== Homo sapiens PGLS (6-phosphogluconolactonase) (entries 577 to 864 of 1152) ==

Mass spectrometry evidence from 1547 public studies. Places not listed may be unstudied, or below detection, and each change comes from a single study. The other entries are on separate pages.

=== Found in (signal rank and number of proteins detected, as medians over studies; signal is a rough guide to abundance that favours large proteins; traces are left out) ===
- KG-1 cells: rank 1300 of 6000 (1 study)
- drain fluid: rank 630 of 1500 (1 study)
- HPAF-II cells: rank 850 of 2700 (3 studies, 280 to 1000)
- HEL92.1.7 cells: rank 1300 of 5800 (1 study)
- WM239A cells: rank 1400 of 7200 (1 study)
- reticulocytes: rank 560 of 1200 (1 study)
- exocrine pancreas parenchyma: rank 820 of 2500 (1 study)
- HGEK-16 gingival keratinocytes (Homo sapiens with Aggregatibacter aphrophilus): rank 950 of 3300 (1 study)
- low-density neutrophils: rank 940 of 3200 (1 study)
- Huh7 cells (Homo sapiens with Dengue virus): rank 710 of 1800 (1 study)
- keratinocytes: rank 1100 of 4100 (6 studies, 530 to 1900)
- MDA-MB-436 cells: rank 670 of 1600 (1 study)
- myospheres: rank 830 of 2500 (1 study)
- differentiated SH-SY5Y cells: rank 610 of 1300 (1 study)
- hTERT RPE-1 cells: rank 1400 of 7100 (3 studies, 670 to 1600)
- lymph node: rank 750 of 2000 (1 study)
- SET-2 cells: rank 1300 of 5900 (1 study)
- ovarian clear cell carcinoma cells: rank 1300 of 6100 (1 study)
- visceral adipose tissue: rank 800 of 2300 (3 studies, 370 to 1200)
- sonicate fluid: rank 730 of 1900 (2 studies, 280 to 1200)
- hTERT-BJ-5ta fibroblasts: rank 810 of 2300 (1 study)
- ECRF24 cells: rank 970 of 3300 (1 study)
- gingiva: rank 640 of 1400 (1 study)
- SW48 cells: rank 980 of 3400 (1 study)
- colon organoids: rank 980 of 3300 (3 studies, 860 to 1900)
- HFFF2 cells: rank 1400 of 6700 (1 study)
- SK-MEL-239 cells: rank 1200 of 4700 (1 study)
- HT-29 cells: rank 1500 of 7500 (5 studies, 1000 to 3100)
- N/TERT keratinocytes: rank 1200 of 4700 (1 study)
- pericytes: rank 1400 of 6500 (1 study)
- SCaBER cells: rank 1300 of 5400 (1 study)
- ACHN cells: rank 1000 of 3400 (1 study)
- gingival crevicular fluid: rank 510 of 880 (1 study)
- acute myeloid leukemia cells: rank 1100 of 4300 (1 study)
- bronchial epithelial cells: rank 1000 of 3700 (3 studies, 790 to 1100)
- head and neck squamous cell carcinoma tumor: rank 1600 of 9200 (1 study)
- MRC-5 cells (Homo sapiens with Simian adenovirus Y25 with Severe acute respiratory syndrome coronavirus 2): rank 1300 of 5900 (1 study)
- WPMY-1 cells: rank 950 of 3100 (1 study)
- MAST109 cells: rank 1600 of 8700 (1 study)
- LS1034 cells: rank 1500 of 7900 (1 study)
- Caco-2 cells: rank 1200 of 4900 (6 studies, 390 to 1400)
- endothelial cells: rank 1100 of 4300 (1 study)
- HGEK-16 gingival keratinocytes (Homo sapiens with Aggregatibacter aphrophilus with Aggregatibacter actinomycetemcomitans): rank 1000 of 3300 (1 study)
- NCI-H838 cells: rank 970 of 3100 (1 study)
- HPNE cells: rank 1200 of 4900 (1 study)
- MCF7 and T47D cells: rank 1500 of 7400 (1 study)
- fibroblastic foci: rank 780 of 2000 (2 studies, 730 to 830)
- metastatic tumor: rank 790 of 2100 (1 study)
- oral squamous cell carcinoma: rank 1200 of 4600 (1 study)
- HFFF-TERT fibroblasts (Homo sapiens with human cytomegalovirus): rank 1300 of 5800 (1 study)
- MCF10A cells: rank 1000 of 3400 (11 studies, middle half 900 to 1700)
- K562 cells: rank 1300 of 5900 (22 studies, middle half 890 to 1800)
- CD4+ CAR-T cells: rank 1300 of 5100 (1 study)
- gastric tumor stroma: rank 690 of 1500 (1 study)
- LM3 cells: rank 1300 of 5300 (1 study)
- mitral valve: rank 760 of 1900 (2 studies, 370 to 1200)
- femoral artery: rank 1100 of 3600 (1 study)
- TEX cells: rank 1500 of 6800 (1 study)
- 3D intestinal model (Homo sapiens with Entamoeba histolytica): rank 620 of 1200 (1 study)
- HGEK-16 gingival keratinocytes: rank 980 of 3100 (1 study)
- prostate cancer cells: rank 1500 of 7100 (3 studies, 960 to 3000)
- oocytes: rank 780 of 1900 (1 study)
- skeletal muscle organoids: rank 540 of 920 (1 study)
- amygdala: rank 740 of 1700 (1 study)
- cardiac microtissue: rank 1000 of 3300 (1 study)
- MelJuSo cells: rank 1300 of 5000 (2 studies, 1000 to 1500)
- myotubes: rank 900 of 2500 (3 studies, 620 to 1300)
- Huh7 cells (Homo sapiens with Severe acute respiratory syndrome coronavirus 2): rank 1400 of 5900 (2 studies, 630 to 2100)
- T24 cells: rank 980 of 3000 (3 studies, 410 to 1200)
- gastric cancer cell lines: rank 1600 of 7500 (1 study)
- embryoid bodies: rank 1500 of 7200 (1 study)
- HFE cells: rank 740 of 1700 (1 study)
- RC-K8 cells: rank 1600 of 7800 (1 study)
- A549 cells (Homo sapiens with Simian adenovirus Y25 with Severe acute respiratory syndrome coronavirus 2): rank 1400 of 6400 (1 study)
- alveoli: rank 680 of 1400 (1 study)
- HGEK-16 gingival keratinocytes (Homo sapiens with Aggregatibacter actinomycetemcomitans): rank 1000 of 3300 (1 study)
- sensorimotor cortex: rank 1000 of 3200 (1 study)
- SiHa cells: rank 690 of 1400 (1 study)
- meninges: rank 960 of 2800 (2 studies, 740 to 1200)
- 92-1 cells: rank 990 of 2900 (1 study)
- HD-MB03 cells: rank 1200 of 4300 (2 studies, 830 to 1600)
- 293T cells (Homo sapiens with Severe acute respiratory syndrome coronavirus 2): rank 1600 of 7600 (1 study)
- D283 Med cells: rank 1800 of 9600 (1 study)
- NCI-H1568 cells: rank 1600 of 7200 (1 study)
- HK-2 cells (Homo sapiens with Severe acute respiratory syndrome coronavirus 2): rank 1200 of 4300 (1 study)
- cardiac fibroblasts: rank 1000 of 3200 (2 studies, 750 to 1300)
- RERF-LC-KJ cells: rank 1100 of 3300 (1 study)
- stem cell-derived cerebral organoids: rank 1400 of 5600 (1 study)
- maternal-fetal contact region: rank 650 of 1200 (1 study)
- activated CD4+ T cells: rank 1100 of 3400 (1 study)
- PLB-985 cells: rank 1400 of 5900 (1 study)
- nasal mucosa: rank 1200 of 4000 (1 study)
- NCI-H23 cells: rank 1400 of 5400 (2 studies, 650 to 2100)
- retinal pigment epithelium: rank 1600 of 7100 (1 study)
- PC-3 and PC-3M cells: rank 960 of 2600 (1 study)
- HT-1080 cells: rank 1300 of 5000 (5 studies, 640 to 1700)
- 293T cells: rank 1400 of 5400 (2 studies, 1200 to 1600)
- prefrontal cortex: rank 760 of 1600 (3 studies, 330 to 1800)
- esophageal epithelium: rank 940 of 2500 (1 study)
- A549 cells (Homo sapiens with Severe acute respiratory syndrome coronavirus 2): rank 1200 of 4100 (4 studies, 860 to 1400)
- ventricular zone: rank 970 of 2600 (1 study)
- cancer cell lines: rank 1600 of 6900 (2 studies, 1200 to 2000)
- SUIT-2.028 cells: rank 800 of 1700 (1 study)
- Caco-2 cells (Homo sapiens with Severe acute respiratory syndrome coronavirus 2): rank 1400 of 5100 (4 studies, 880 to 1700)
- WM-266-4 cells: rank 960 of 2500 (1 study)
- RPMI 8226 cells: rank 1400 of 4900 (1 study)
- iPSC-derived astrocytes: rank 1600 of 6900 (3 studies, 170 to 1600)
- THP-1 macrophages (Homo sapiens with Vaccinia virus): rank 1600 of 7200 (1 study)
- intestine: rank 940 of 2400 (2 studies, 600 to 1300)
- embryonic stem cells: rank 1600 of 7100 (6 studies, 380 to 2400)
- carotid artery: rank 900 of 2200 (1 study)
- neural retina: rank 560 of 810 (1 study)
- MEL202 R625G-DEG cells: rank 1700 of 7900 (1 study)
- mature scar: rank 740 of 1400 (1 study)
- NUGC cells: rank 930 of 2200 (1 study)
- distal colon: rank 780 of 1600 (1 study)
- PANC-1 and stellate cell co-culture: rank 920 of 2200 (1 study)
- HFFF2 cells (Homo sapiens with Human betaherpesvirus 5): rank 1600 of 6800 (1 study)
- lymph node perfusate: rank 760 of 1500 (1 study)
- HCT116 cells: rank 1400 of 5300 (31 studies, middle half 1000 to 1600)
- iPSC-derived cardiac cells: rank 1600 of 6800 (1 study)
- epiretinal membrane: rank 670 of 1200 (1 study)
- kidney tubular epithelial cells: rank 1900 of 9200 (1 study)
- skin dermal-epidermal junction: rank 600 of 920 (1 study)
- triple-negative breast cancer cells: rank 950 of 2300 (1 study)
- heart left ventricle: rank 1300 of 4300 (4 studies, 1200 to 1400)
- ileum: rank 1200 of 3500 (1 study)
- luminal progenitor cells: rank 1500 of 5800 (1 study)
- transplanted colon organoids: rank 1400 of 4700 (1 study)
- BE(2)-C cells: rank 1500 of 5400 (2 studies, 1300 to 1700)
- neuroblastoma cells: rank 1000 of 2700 (2 studies, 960 to 1100)
- Huh7 cells (Homo sapiens with SARS coronavirus): rank 1600 of 6500 (1 study)
- SeAx cells: rank 1200 of 3500 (1 study)
- ascending colon: rank 960 of 2300 (1 study)
- bone marrow plasma cells: rank 1400 of 4900 (2 studies, 1300 to 1600)
- pancreatic ductal adenocarcinoma cells: rank 770 of 1400 (1 study)
- proximal colon: rank 800 of 1600 (1 study)
- iPSC-derived cardiomyocytes: rank 1400 of 4600 (8 studies, middle half 960 to 1600)
- CHME3 cells: rank 1300 of 3800 (1 study)
- ARPE-19 cells: rank 1700 of 6600 (2 studies, 680 to 2600)
- placental villi (Homo sapiens with Zika virus): rank 1200 of 3200 (1 study)
- NCI-H292 cells: rank 920 of 2000 (1 study)
- testis: rank 1300 of 3900 (2 studies, 1200 to 1400)
- UM-UC-3 cells: rank 1300 of 4100 (2 studies, 870 to 1800)
- Mast97 cells: rank 1900 of 8700 (1 study)
- mesangial cells: rank 1700 of 6800 (1 study)
- 3D intestinal model: rank 680 of 1100 (1 study)
- valve interstitial cells: rank 1800 of 7600 (1 study)
- MM.1S cells: rank 1600 of 5900 (7 studies, 570 to 2800)
- DKFZ-BT66 cells: rank 1600 of 5700 (1 study)
- skull: rank 1400 of 4200 (2 studies, 1100 to 1600)
- terminal ileum: rank 820 of 1500 (1 study)
- iPSC-derived neural cells: rank 1900 of 8300 (1 study)
- MEG-01 cells: rank 1800 of 7300 (2 studies, 640 to 3000)
- RD cells (Homo sapiens with Enterovirus A71): rank 1100 of 2600 (1 study)
- Hs 578T cells: rank 1600 of 5600 (2 studies, 1500 to 1600)
- lung alveoli: rank 870 of 1700 (1 study)
- HPDE cells: rank 1100 of 2500 (1 study)
- fibroblasts: rank 1600 of 5700 (6 studies, 340 to 2200)
- AMO-1 cells: rank 1300 of 3900 (2 studies, 1300 to 1400)
- 143B cells: rank 1400 of 4500 (1 study)
- MCF7-TR cells: rank 1200 of 3100 (1 study)
- astrocytes (Homo sapiens with Severe acute respiratory syndrome coronavirus 2): rank 1600 of 5600 (1 study)
- thoracic aorta: rank 1800 of 6800 (1 study)
- seminal vesicle: rank 910 of 1800 (1 study)
- follicular fluid: rank 670 of 980 (1 study)
- iPS cells: rank 1200 of 3400 (5 studies, 1200 to 1300)
- skeletal muscle: rank 1100 of 2800 (10 studies, middle half 950 to 1300)
- KM12 cells: rank 1600 of 5500 (2 studies, 1100 to 2100)
- MRC-5 cells: rank 1300 of 3500 (3 studies, 580 to 1400)
- SUIT-2 cells: rank 1100 of 2300 (2 studies, 1000 to 1100)
- MKN45 cells: rank 1100 of 2400 (1 study)
- SK-BR-3 cells: rank 1700 of 5600 (3 studies, 1100 to 2300)
- H292 cells: rank 910 of 1700 (1 study)
- U2OS cells: rank 1600 of 5400 (17 studies, middle half 1300 to 2000)
- olfactory mucosa: rank 1300 of 3300 (1 study)
- HFE145 cells: rank 1100 of 2400 (1 study)
- placental villi: rank 1300 of 3200 (1 study)
- SCC13 cells: rank 1500 of 4400 (1 study)
- hCMEC/D3 cells: rank 1700 of 5500 (2 studies, 1100 to 2300)
- cytotrophoblast progenitor cells: rank 1200 of 2900 (1 study)
- HPAC cells: rank 1100 of 2200 (2 studies, 1000 to 1200)
- fibroblasts (Homo sapiens with Murine respirovirus): rank 2000 of 7300 (1 study)
- bile duct: rank 1200 of 2800 (2 studies, 600 to 1800)
- RKO cells: rank 1700 of 5600 (8 studies, middle half 1500 to 2300)
- tubulointerstitium: rank 840 of 1300 (1 study)
- urothelial cells: rank 2000 of 7500 (1 study)
- glioblastoma stem cells: rank 1400 of 3400 (1 study)
- cervical squamous cell carcinoma cells: rank 1900 of 6300 (1 study)
- left ventricle myocardium: rank 1200 of 2700 (2 studies, 1100 to 1300)
- temporal artery: rank 1500 of 4200 (1 study)
- SW1710 cells: rank 1200 of 2500 (1 study)
- BT-549 cells: rank 1800 of 5900 (4 studies, 1000 to 2600)
- LM2 cells: rank 2000 of 7400 (1 study)
- skin-derived mast cells: rank 1500 of 4100 (1 study)
- heart: rank 1200 of 2800 (5 studies, 590 to 2200)
- colon cancer cells: rank 1900 of 6100 (1 study)
- BT12 cells: rank 1200 of 2400 (1 study)
- urothelial cells (Homo sapiens with BK polyomavirus): rank 2100 of 7500 (1 study)
- 451Lu cells: rank 1500 of 4000 (1 study)
- intermediate monocytes: rank 1600 of 4100 (1 study)
- adipose tissue mast cells: rank 1300 of 3000 (1 study)
- KCNR cells: rank 2300 of 8700 (1 study)
- right ventricle myocardium: rank 1300 of 2600 (1 study)
- SW480 and SW620 cells: rank 1500 of 3700 (1 study)
- iPSC-derived cortical neurons: rank 1800 of 5500 (2 studies, 540 to 3100)
- duodenum: rank 950 of 1500 (1 study)
- BLM cells: rank 2200 of 7700 (1 study)
- skin mast cells: rank 1300 of 2900 (1 study)
- osteoblasts: rank 2100 of 7100 (1 study)
- alveolar type 2 epithelial cells: rank 1300 of 2600 (1 study)
- OE33 cells: rank 1700 of 4600 (2 studies, 880 to 2500)
- C-33 A cells: rank 930 of 1400 (1 study)
- GSC456 glioblastoma stem cells: rank 2100 of 7000 (1 study)
- MDA-MB-231-LM2 cells: rank 1900 of 5600 (1 study)
- BxPC-3 cells: rank 1200 of 2400 (1 study)
- skeletal muscle fibers: rank 1200 of 2300 (2 studies, 910 to 1500)
- astrocytes (Homo sapiens with Human immunodeficiency virus 1 with Severe acute respiratory syndrome coronavirus 2): rank 1900 of 5600 (1 study)
- Huh7 cells (Homo sapiens with MERS coronavirus): rank 2100 of 6900 (1 study)
- myocardium: rank 1400 of 2800 (1 study)
- tumor-associated macrophages: rank 1800 of 4700 (2 studies, 580 to 2900)
- HEK293T cells (Homo sapiens with Severe acute respiratory syndrome coronavirus 2): rank 1900 of 5200 (1 study)
- gastric tumor tissue: rank 1000 of 1500 (1 study)
- pancreatic β-like cell spheroids: rank 1300 of 2400 (1 study)
- H1792 cells: rank 1400 of 2900 (1 study)
- synovial membrane: rank 2200 of 7000 (1 study)
- Patu-T cells: rank 1400 of 2800 (1 study)
- Expi293F cells: rank 1600 of 3400 (1 study)
- occipital artery: rank 1700 of 4200 (1 study)
- JHOC-5 cells: rank 2200 of 6900 (2 studies, 1100 to 3400)
- glioblastoma primary cells: rank 1500 of 3200 (1 study)
- limbal epithelial stem cells: rank 1700 of 4100 (1 study)
- SK-MEL-147 cells: rank 2400 of 8000 (1 study)
- KBM-7 cells: rank 2400 of 7500 (1 study)
- OVCAR-3 cells: rank 2600 of 8700 (2 studies, 1200 to 4000)
- urothelial tumor cells: rank 1700 of 3700 (1 study)
- IMR-32 cells: rank 1600 of 3200 (1 study)
- pleura: rank 2100 of 5500 (1 study)
- NLF cells: rank 1700 of 3600 (1 study)
- SCC-25 cells: rank 1600 of 3300 (1 study)
- cultured breast cell line: rank 2400 of 6900 (1 study)
- RMG-1 cells: rank 1400 of 2500 (1 study)
- surgical drain fluid: rank 1200 of 1700 (1 study)
- SGBS preadipocytes: rank 1500 of 2600 (1 study)
- LNCaP AI cells: rank 2400 of 6700 (1 study)
- HK-2 cells: rank 2000 of 4600 (2 studies, 1400 to 2600)
- decidua: rank 1300 of 1900 (1 study)
- infected red blood cells (Plasmodium falciparum with Homo sapiens): rank 1300 of 1900 (1 study)
- ERα-CALUX cells: rank 2000 of 4700 (1 study)
- proximal tubular epithelial cells: rank 2400 of 6400 (1 study)
- pelvis: rank 2200 of 5400 (1 study)
- pancreatic stroma: rank 1400 of 2000 (1 study)
- HFF cells infected with parasites (Toxoplasma gondii with Homo sapiens): rank 1900 of 4000 (1 study)
- iPSC-derived astrocytes (Homo sapiens with JC polyomavirus): rank 2700 of 7600 (1 study)
- C-28/I2 cells: rank 1900 of 3800 (1 study)
- renal proximal tubular epithelial cells: rank 2700 of 7500 (1 study)
- LS174T cells: rank 2100 of 4700 (2 studies, 1100 to 3200)
- dorsolateral prefrontal cortex: rank 1700 of 2800 (1 study)
- renal proximal tubular epithelial cells (Homo sapiens with BK polyomavirus): rank 2700 of 7500 (1 study)
- HFFF-TERT fibroblasts (Homo sapiens with Human betaherpesvirus 5): rank 2600 of 7000 (2 studies, 2500 to 2800)
- SU.86.86 cells: rank 2800 of 7900 (1 study)
- NUGC-4 cells: rank 1500 of 2300 (1 study)
- CD8+ T cell clones: rank 1700 of 2800 (1 study)
- HSC-6 cells: rank 1800 of 3200 (1 study)
- LN-18 cells: rank 1500 of 2300 (1 study)
- HMC3 cells: rank 2900 of 8100 (2 studies)
- Ishikawa cells: rank 2400 of 5400 (2 studies, 2100 to 2600)
- induced hepatocytes: rank 2500 of 5900 (1 study)
- mammary epithelial and breast cancer cell lines: rank 2100 of 4300 (1 study)
- fibroblasts (Homo sapiens with Human betaherpesvirus 5): rank 2700 of 6900 (1 study)
- skull bone marrow: rank 2200 of 4300 (1 study)
- naive pluripotent stem cells: rank 2200 of 4300 (1 study)
- A549 cells (Homo sapiens with Human adenovirus C serotype 5): rank 2500 of 5600 (1 study)
- trophectoderm-like cells: rank 3100 of 8600 (1 study)
- osteosarcoma cells: rank 2800 of 7100 (1 study)
- KYSE-270 cells: rank 3100 of 8300 (1 study)
- H1944 cells: rank 1700 of 2700 (1 study)
- craniopharyngioma: rank 2100 of 3600 (1 study)
- pelvis bone marrow: rank 2600 of 5500 (1 study)
- JJN-3 cells: rank 3200 of 8400 (1 study)
- right atrial appendage: rank 2200 of 3900 (1 study)
- T-ALL cells: rank 3000 of 7500 (1 study)
- low-grade serous ovarian cancer cells: rank 2100 of 3400 (1 study)
- NALM-6 cells: rank 3200 of 8100 (1 study)
- muscle-tendon tissue: rank 2000 of 3000 (1 study)
- KMS-34 cells: rank 2500 of 4700 (1 study)
- SF188 cells: rank 1900 of 2800 (1 study)
- 3D bone model: rank 2100 of 3300 (1 study)